Title: Ethanolamine kinase (eas), Drosophila melanogaster

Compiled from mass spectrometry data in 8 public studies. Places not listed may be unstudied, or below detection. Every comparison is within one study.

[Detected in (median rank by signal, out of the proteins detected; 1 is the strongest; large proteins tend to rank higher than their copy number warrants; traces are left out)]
- whole body [no. 1800 of 4900 (2 studies, 1800 to 1900)]
- head [no. 2200 of 5300 (3 studies, 1400 to 2700)]
- S2R+ cells [no. 2400 of 4200 (1 study)]
- larva [no. 2800 of 5000 (1 study)]
- prepupa [no. 3300 of 6900 (1 study)]
- testis [no. 3200 of 5700 (1 study)]

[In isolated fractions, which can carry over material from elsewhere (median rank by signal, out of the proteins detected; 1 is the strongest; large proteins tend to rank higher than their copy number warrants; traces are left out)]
- L2-4 cells, cytoplasm [no. 790 of 3300 (1 study)]